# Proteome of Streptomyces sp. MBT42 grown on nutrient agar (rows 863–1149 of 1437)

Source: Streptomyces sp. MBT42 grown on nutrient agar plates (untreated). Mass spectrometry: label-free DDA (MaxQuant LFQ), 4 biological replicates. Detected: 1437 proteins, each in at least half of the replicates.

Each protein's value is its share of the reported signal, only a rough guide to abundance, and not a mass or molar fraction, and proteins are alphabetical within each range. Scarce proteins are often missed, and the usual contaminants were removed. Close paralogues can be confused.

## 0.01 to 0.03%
• Prokka_00008, Universal stress protein/MSMEI_3859
• Prokka_00123, hypothetical protein
• Prokka_00387, Cyclic dehypoxanthine futalosine synthase
• Prokka_00394, Menaquinone reductase
• Prokka_00423, Zinc-binding protein AdcA
• Prokka_00463, Ribosomal RNA small subunit methyltransferase E
• Prokka_00466, Heat-inducible transcription repressor HrcA
• Prokka_00583, Beta-lactamase
• PROKKA_00622, putative membrane protein
• Prokka_00749, Exochitinase 1
• Prokka_00760, Putative glycerophosphoryl diester phosphodiesterase YhdW
• Prokka_00910, Roadblock/LC7 domain protein
• Prokka_00924, Phosphoenolpyruvate-protein phosphotransferase
• Prokka_00984, hypothetical protein
• Prokka_00986, Lysine--tRNA ligase
• Prokka_01093, hypothetical protein
• Prokka_01160, putative glycerol-3-phosphate dehydrogenase, mitochondrial
• Prokka_01164, Methionine synthase
• Prokka_01263, hypothetical protein
• Prokka_01305, HTH-type transcriptional regulator SutR
• Prokka_01317, Dimodular nonribosomal peptide synthase
• Prokka_01318, Bifunctional phosphoglucose/phosphomannose isomerase
• Prokka_01327, putative RNA methyltransferase
• Prokka_01329, Trk system potassium uptake protein TrkA
• Prokka_01345, Serine/threonine-protein kinase pkn2
• Prokka_01373, Putative oxidoreductase MhqP
• Prokka_01390, Shikimate dehydrogenase (NADP(+))
• Prokka_01400, Uracil phosphoribosyltransferase
• Prokka_01480, Penicillin-sensitive transpeptidase
• Prokka_01490, Endonuclease III
• Prokka_01603, HTH-type transcriptional regulator reg1
• Prokka_01748, HTH-type transcriptional repressor DhaR
• Prokka_01752, hypothetical protein
• Prokka_01753, hypothetical protein
• Prokka_01799, HTH-type transcriptional repressor YtrA
• Prokka_01852, 1-acyl-sn-glycerol-3-phosphate acyltransferase
• Prokka_01857, hypothetical protein
• Prokka_01883, Aclacinomycin methylesterase RdmC
• Prokka_01885, Beta-lactamase-like protein 2
• Prokka_01976, Thermostable carboxypeptidase 2
• Prokka_01994, Hydroxymethylglutaryl-CoA lyase, mitochondrial
• Prokka_02042, Ferrochelatase
• Prokka_02097, hypothetical protein
• Prokka_02132, Exodeoxyribonuclease III
• Prokka_02195, Transcriptional repressor NrdR
• Prokka_02292, Menaquinone reductase
• Prokka_02353, Membrane protein insertase YidC
• Prokka_02394, putative glycosyltransferase
• Prokka_02455, P-loop GTPase
• Prokka_02596, Anthranilate phosphoribosyltransferase
• Prokka_02598, Ubiquinol-cytochrome c reductase iron-sulfur subunit
• Prokka_02599, Menaquinol-cytochrome c reductase cytochrome c subunit
• Prokka_02617, Putative hydroxypyruvate isomerase
• Prokka_02645, Thymidylate synthase ThyX
• Prokka_02696, Gamma-glutamyl phosphate reductase
• Prokka_02711, RNA polymerase-associated protein RapA
• Prokka_02714, putative ATPase
• Prokka_02851, Anhydrotetracycline monooxygenase
• Prokka_02857, NH(3)-dependent NAD(+) synthetase
• Prokka_02874, Protein XP55
• Prokka_02957, hypothetical protein
• Prokka_03103, Diaminopimelate decarboxylase
• Prokka_03130, DNA repair protein RecN
• Prokka_03150, 2-amino-3-carboxymuconate-6-semialdehyde decarboxylase
• Prokka_03151, Short-chain-fatty-acid--CoA ligase
• Prokka_03164, Fumarate hydratase class II
• Prokka_03213, Serine hydroxymethyltransferase
• Prokka_03275, hypothetical protein
• Prokka_03284, hypothetical protein
• Prokka_03307, putative symporter YwcA
• Prokka_03346, ABC transporter glutamine-binding protein GlnH
• Prokka_03509, putative protein in chlN 3region
• Prokka_03532, Reticulon-4-interacting protein 1, mitochondrial
• Prokka_03626, 1-deoxy-D-xylulose 5-phosphate reductoisomerase
• Prokka_03672, hypothetical protein
• Prokka_03676, hypothetical protein
• Prokka_03688, Phosphate transport system permease protein PstC 2
• Prokka_03710, hypothetical protein
• Prokka_03713, Chaperone protein DnaK
• Prokka_03775, AB hydrolase superfamily protein YfhM
• Prokka_03793, Sulfite reductase [ferredoxin]
• Prokka_03891, Cellulase 1
• Prokka_03964, 3-ketoacyl-CoA thiolase
• Prokka_04001, putative oxidoreductase
• Prokka_04016, Cyanobacterial phytochrome A
• Prokka_04074, 5-3 exonuclease
• Prokka_04171, DNA gyrase subunit B
• Prokka_04187, hypothetical protein
• Prokka_04217, 3-phosphoshikimate 1-carboxyvinyltransferase 1
• Prokka_04222, Anti-sigma factor RsrA
• Prokka_04260, GMP synthase [glutamine-hydrolyzing]
• Prokka_04293, Phosphoribosylformylglycinamidine synthase subunit PurQ
• Prokka_04311, putative cobyric acid synthase
• Prokka_04341, hypothetical protein
• Prokka_04349, FG-GAP repeat
• Prokka_04503, Uracil phosphoribosyltransferase
• Prokka_04514, High-affinity branched-chain amino acid transport system permease protein BraE
• Prokka_04515, High-affinity branched-chain amino acid transport ATP-binding protein LivG
• Prokka_04581, Acetate operon repressor
• Prokka_04641, Proline dehydrogenase 1
• Prokka_04669, Gamma-aminobutyraldehyde dehydrogenase
• Prokka_04721, Thermophilic serine proteinase
• Prokka_04828, putative S-adenosylmethionine-dependent methyltransferase CRG1
• Prokka_04841, GTP pyrophosphokinase
• Prokka_04854, transcriptional regulator BetI
• Prokka_04872, hypothetical protein
• Prokka_05002, hypothetical protein
• Prokka_05146, Argininosuccinate lyase
• Prokka_05157, Nicotinate phosphoribosyltransferase pncB1
• Prokka_05283, Carboxynorspermidine synthase
• Prokka_05292, Serine/threonine-protein kinase AfsK
• Prokka_05339, Tagatose-6-phosphate kinase
• Prokka_05427, Aromatic-amino-acid aminotransferase 1
• Prokka_05472, N-acetylmuramic acid/N-acetylglucosamine kinase
• Prokka_05485, Glutamine-binding periplasmic protein
• Prokka_05497, Acetyl-coenzyme A carboxylase carboxyl transferase subunits beta/alpha
• Prokka_05552, NPCBM-associated, NEW3 domain of alpha-galactosidase
• Prokka_05594, Peptide chain release factor 2
• Prokka_05596, Serine/threonine-protein kinase PkaB
• Prokka_05673, 3-methyl-2-oxobutanoate dehydrogenase subunit beta
• Prokka_05752, Geranyl diphosphate 2-C-methyltransferase
• Prokka_05777, Peptidyl-prolyl cis-trans isomerase B
• Prokka_05789, PP2C-family Ser/Thr phosphatase
• Prokka_05993, Heme oxygenase 1
• Prokka_05998, NADH dehydrogenase-like protein
• Prokka_06001, putative HTH-type transcriptional regulator YetL
• Prokka_06022, putative RNA pseudouridine synthase
• Prokka_06106, transcriptional regulator MalT
• Prokka_06117, hypothetical protein
• Prokka_06136, hypothetical protein
• Prokka_06253, HTH-type transcriptional regulator HexR
• Prokka_06336, putative ATPase
• Prokka_06377, Succinate-semialdehyde dehydrogenase
• Prokka_06388, putative protein YeaC
• Prokka_06404, Choline-binding protein
• Prokka_06430, Malto-oligosyltrehalose trehalohydrolase
• Prokka_06509, Regulatory protein AfsR
• Prokka_06528, putative proteinc
• Prokka_06534, hypothetical protein
• Prokka_06591, hypothetical protein
• Prokka_06866, Arginine deiminase
• Prokka_06872, Diacylglycerol kinase
• Prokka_06981, IscS-like cysteine desulfurase
• Prokka_06994, putative potassium channel protein 2
• Prokka_07017, Acetylornithine aminotransferase
• Prokka_07022, Long-chain-fatty-acid--CoA ligase FadD15
• Prokka_07070, Argininosuccinate synthase
• Prokka_07120, 2-hydroxy-5-methyl-1-naphthoate 7-hydroxylase
• Prokka_07225, putative HTH-type transcriptional regulator
• Prokka_07244, transcriptional regulator BetI
• Prokka_07263, Glycerate kinase
• Prokka_07285, Putative transcriptional regulator YwtF
• Prokka_07290, putative HTH-type transcriptional regulator
• Prokka_07391, Beta-lactamase domain-containing protein 2
• Prokka_07401, Mycothiol S-conjugate amidase
• Prokka_07426, putative Actinobacterial protein
• Prokka_07553, hypothetical protein
• Prokka_07560, tRNA 5-carboxymethoxyuridine methyltransferase

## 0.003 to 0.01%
• Prokka_00400, NADH-quinone oxidoreductase subunit C
• Prokka_00402, NADH-quinone oxidoreductase subunit E
• Prokka_00457, Adenine deaminase
• Prokka_00459, putative HIT-like protein aq_141
• Prokka_00526, tRNA 5-carboxymethoxyuridine methyltransferase
• Prokka_00756, Gamma-aminobutyraldehyde dehydrogenase
• Prokka_00880, Xylose repressor
• Prokka_00884, FG-GAP repeat
• Prokka_00906, CaM kinase-like vesicle-associated protein
• Prokka_00909, Signal transduction histidine kinase, nitrate/nitrite-specific
• Prokka_00956, hypothetical protein
• Prokka_01148, pheromone autoinducer 2 transporter
• Prokka_01153, Phosphoserine phosphatase 1
• Prokka_01163, Glycerol operon regulatory protein
• Prokka_01319, 3-oxoacyl-[acyl-carrier-protein] reductase FabG
• Prokka_01401, Aspartate carbamoyltransferase
• Prokka_01406, Dihydroorotate dehydrogenase (quinone)
• Prokka_01424, transcriptional regulator BetI
• Prokka_01454, DNA alkylation repair enzyme
• Prokka_01464, HTH-type transcriptional regulator SutR
• Prokka_01515, Release factor glutamine methyltransferase
• Prokka_01611, Beta-glucanase
• Prokka_01691, Kynureninase
• Prokka_01732, ECF RNA polymerase sigma factor SigJ
• Prokka_01749, 1-deoxy-11-beta-hydroxypentalenate dehydrogenase
• Prokka_01755, Redox-sensitive transcriptional activator SoxR
• Prokka_01842, putative protein YobT
• Prokka_01871, Putative DNA-binding protein YizB
• Prokka_01896, hypothetical protein
• Prokka_01972, Putative acyl-CoA dehydrogenase AidB
• Prokka_02086, PPOX class probable F420-dependent enzyme
• Prokka_02169, 3-hexulose-6-phosphate synthase
• Prokka_02312, Hercynine oxygenase
• Prokka_02391, putative protein YcbX
• Prokka_02399, Putative polysaccharide biosynthesis protein with aminopeptidase-like domain protein
• Prokka_02503, hypothetical protein
• Prokka_02584, GDP-mannose-dependent alpha-(1-6)-phosphatidylinositol monomannoside mannosyltransferase
• Prokka_02730, hypothetical protein
• Prokka_02826, HTH-type transcriptional regulator CelR
• Prokka_02887, hypothetical protein
• Prokka_02911, Tyrosinase
• Prokka_02936, Zeta-carotene desaturase
• Prokka_02944, Putative tyrosine-protein phosphatase
• Prokka_03052, Bialaphos biosynthetic pathway regulatory protein
• Prokka_03108, Protein YhgF
• Prokka_03120, Glycerol-1-phosphate dehydrogenase
• Prokka_03153, RNA polymerase sigma factor SigK
• Prokka_03265, Metalloreductase STEAP4
• Prokka_03271, N-acetylmuramoyl-L-alanine amidase A
• Prokka_03310, Acetyl-CoA:oxalate CoA-transferase
• Prokka_03316, putative metal-dependent hydrolase of the TIM-barrel fold protein
• Prokka_03378, Putative ribosomal N-acetyltransferase YdaF
• Prokka_03396, Hydrolase in pqqF 5region
• Prokka_03402, putative oxidoreductasec
• Prokka_03407, Putative methyltransferase
• Prokka_03432, Sporulation-control protein spo0M
• Prokka_03616, Ribosome maturation factor RimP
• Prokka_03651, Small neutral protease regulatory protein
• Prokka_03706, putative DNA helicase MPN_340
• Prokka_03708, 5-methylcytosine-specific restriction enzyme B
• Prokka_03740, putative ABC transporter permease protein YphD
• Prokka_03757, hypothetical protein
• Prokka_03774, DNA polymerase III PolC-type
• Prokka_03878, GDSL-like Lipase/Acylhydrolase
• Prokka_04049, putative oxidoreductase
• Prokka_04089, Acyl-CoA dehydrogenase, short-chain specific
• Prokka_04141, Vegetative protein 296
• Prokka_04144, FeS cluster assembly protein SufB
• Prokka_04182, Elongation factor G-like protein
• Prokka_04189, DNA polymerase III subunit epsilon-like protein
• Prokka_04236, Carboxypeptidase 2
• Prokka_04253, Oxygen regulatory protein NreC
• Prokka_04286, Amidophosphoribosyltransferase
• Prokka_04305, Putative NADH-flavin reductase
• Prokka_04466, putative aminotransferase YcbU
• Prokka_04523, hypothetical protein
• Prokka_04533, Xylulose kinase
• Prokka_04580, NADP-dependent fatty aldehyde dehydrogenase
• Prokka_04709, UDP-N-acetylglucosamine 1-carboxyvinyltransferase
• Prokka_04711, hypothetical protein
• Prokka_04741, Epimerase family protein
• Prokka_04768, putative enzyme with a TIM-barrel fold protein
• Prokka_04777, UDP-N-acetylmuramoyl-L-alanyl-D-glutamate--2, 6-diaminopimelate ligase
• Prokka_04785, putative ABC transporter ATP-binding protein YknU
• Prokka_04904, CGNR zinc finger
• Prokka_04990, putative lactoylglutathione lyase
• Prokka_05047, hypothetical protein
• Prokka_05091, Regulatory protein AfsR
• Prokka_05156, Pyrazinamidase/nicotinamidase
• Prokka_05178, O-phosphoserine sulfhydrylase
• Prokka_05253, Capsular polysaccharide biosynthesis protein
• Prokka_05352, Electron transfer flavoprotein subunit beta
• Prokka_05394, putative lipoprotein
• Prokka_05404, Signal transduction histidine-protein kinase AfsQ2
• Prokka_05415, Bis(5-nucleosyl)-tetraphosphatase PrpE [asymmetrical]
• Prokka_05490, Penicillin-binding protein A
• Prokka_05553, Glycosyl hydrolase family 109 protein
• Prokka_05583, hypothetical protein
• Prokka_05604, 5-nucleotidase
• Prokka_05613, UvrABC system protein A
• Prokka_05691, Molybdenum cofactor biosynthesis protein B
• Prokka_05711, hypothetical protein
• Prokka_05723, putative enoyl-CoA hydratase
• Prokka_05825, Beta-glucosidase A
• Prokka_05865, hypothetical protein
• Prokka_05882, Threonine synthase
• Prokka_05957, Maltooligosyl trehalose synthase
• Prokka_05964, putative protein YcaQ
• Prokka_05965, Transcriptional regulatory protein DegU
• Prokka_06147, 3-oxoacyl-[acyl-carrier-protein] synthase 2
• Prokka_06201, Subtilin transport ATP-binding protein SpaT
• Prokka_06350, Nicotinate-nucleotide--dimethylbenzimidazole phosphoribosyltransferase
• Prokka_06374, DNA-binding response regulator MtrA
• Prokka_06422, FMN adenylyltransferase
• Prokka_06473, putative protein YisX
• Prokka_06483, 1-acyl-sn-glycerol-3-phosphate acyltransferase
• Prokka_06484
• Prokka_06500, hypothetical protein
• Prokka_06664, bifunctional phosphoglucose/phosphomannose isomerase
• Prokka_06733, Putative conjugal transfer proteinc
• Prokka_06795, DNA ligase
• Prokka_06797, putative aminopeptidase
• Prokka_06839, DNA-binding proteinc
• Prokka_06903, Cobalamin biosynthesis protein CobD
• Prokka_06906, Cob(I)yrinic acid a,c-diamide adenosyltransferase
• Prokka_06923, hypothetical protein
• Prokka_06957, 1,2-phenylacetyl-CoA epoxidase, subunit C
• Prokka_06970, S-adenosyl methyltransferase
• Prokka_07122, putative NTP pyrophosphohydrolase